**TG 17:0_17:1_17:1**

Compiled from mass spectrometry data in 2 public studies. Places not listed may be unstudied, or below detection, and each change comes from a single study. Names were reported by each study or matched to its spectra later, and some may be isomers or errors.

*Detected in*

• testis (Mus musculus)  1 study
• inguinal adipose tissue (Mus musculus)  1 study
• perigonadal adipose tissue (Mus musculus)  1 study